== Equus caballus T-complex protein 1 subunit alpha (TCP1) ==

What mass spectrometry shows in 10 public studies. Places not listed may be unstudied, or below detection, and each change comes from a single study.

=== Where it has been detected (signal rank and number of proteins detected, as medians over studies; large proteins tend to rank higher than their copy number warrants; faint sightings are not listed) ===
  articular cartilage; #56 of 3000 (1 study)
  yolk sac fluid; #130 of 660 (1 study)
  right ventricle; #360 of 4600 (1 study)
  seminal plasma; #140 of 550 (1 study)
  myofibroblasts; #360 of 3200 (1 study)
  dental pulp; #220 of 880 (1 study)
  uterine fluid; #200 of 360 (1 study)
  common digital extensor tendon; #750 of 3800 (1 study)
  superficial digital flexor tendon; #830 of 4600 (1 study)
  deep digital flexor tendon; #820 of 3900 (1 study)
  left atrium; #740 of 3100 (3 studies, 340 to 1400)
  endometrium; #620 of 2000 (1 study)
  right atrium; #900 of 3900 (2 studies, 340 to 1500)
  left ventricle; #960 of 3600 (2 studies, 450 to 1500)